**AKR1A1 (Aldo-keto reductase family 1 member A1), Bos taurus**

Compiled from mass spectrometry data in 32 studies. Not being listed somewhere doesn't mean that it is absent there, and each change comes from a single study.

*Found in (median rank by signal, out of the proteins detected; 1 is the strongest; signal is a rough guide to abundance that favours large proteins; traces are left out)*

- submandibular gland  rank 59 of 3100 (1 study)
- kidney  rank 140 of 5200 (1 study)
- liver  rank 57 of 720 (1 study)
- granulosa cells  rank 160 of 4100 (1 study)
- anterior pituitary  rank 170 of 3800 (1 study)
- soft palate epithelial cells (Bos taurus with Foot-and-mouth disease virus)  rank 170 of 2400 (1 study)
- cumulus cells  rank 170 of 2100 (1 study)
- arcuate nucleus  rank 240 of 4300 (1 study)
- MDBK cells (Bos taurus with Caprine alphaherpesvirus 1)  rank 220 of 3100 (1 study)
- MDBK cells  rank 220 of 3100 (1 study)
- oocytes  rank 110 of 700 (2 studies, 93 to 130)
- embryo  rank 190 of 1700 (1 study)
- endometrial epithelial cells  rank 190 of 1700 (1 study)
- 4-6 cell embryo  rank 190 of 1600 (1 study)
- 8-12 cell embryo  rank 220 of 1600 (1 study)
- rumen epithelium  rank 310 of 3000 (1 study)
- rumen wall  rank 160 of 560 (1 study)
- vitreous humor  rank 250 of 1200 (1 study)
- testis  rank 550 of 4400 (1 study)
- peripheral blood lymphocytes  rank 400 of 1900 (1 study)
- blastocyst  rank 470 of 2200 (2 studies, 340 to 600)
- corpus luteum  rank 500 of 1700 (1 study)
- skeletal muscle  rank 370 of 940 (1 study)
- milk somatic cells  rank 470 of 1500 (1 study)
- cerebral cortex  rank 480 of 1200 (1 study)
- sperm  rank 1000 of 1700 (1 study)
- myoblasts  rank 1800 of 4800 (1 study)

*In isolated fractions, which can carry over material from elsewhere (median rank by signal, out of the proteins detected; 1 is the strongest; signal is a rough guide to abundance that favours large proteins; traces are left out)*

- BL20 cells, extracellular vesicles (Bos taurus with Theileria annulata)  rank 140 of 810 (1 study)
- lens cortex, soluble fraction  rank 130 of 710 (1 study)
- milk, extracellular vesicles  rank 140 of 500 (1 study)
- uterine fluid, extracellular vesicles  rank 280 of 2100 (1 study)
- seminal plasma, extracellular vesicles  rank 310 of 1800 (1 study)
- fetal bovine serum, small extracellular vesicles  rank 220 of 800 (1 study)
- rod outer segments, membranes  rank 710 of 2900 (1 study)

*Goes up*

- corpus luteum of German Fleckvieh dairy cows | estrous cycle day 8-12 vs day 5-7 | 1.8-fold (n=8)
- small extracellular vesicles isolated by ultracentrifugation from foetal bovine serum | heat inactivation after EV depletion vs no heat inactivation | 5.6-fold (n=3)
- small extracellular vesicles isolated by ultracentrifugation from foetal bovine serum | heat inactivation after EV depletion vs heat inactivation before EV depletion | 4.1-fold (n=3)
- primary bovine myoblast lines derived from skeletal muscle and expanded in culture | conventional differentiation medium vs undifferentiated myoblasts in myoblast medium | 2.1-fold (n=2)

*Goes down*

- culture medium of knee articular cartilage explants from 1-2-week-old calves | mechanical injury vs uninjured | 2.2-fold (n=3)
- culture medium of knee articular cartilage explants from 1-2-week-old calves | injury plus cytokines vs untreated | 2.1-fold (n=3)

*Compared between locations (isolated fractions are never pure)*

- insoluble fraction of lens cortex fiber cells from bovine lenses | outer cortex region 2 vs inner cortex | 1.7-fold lower (n=4)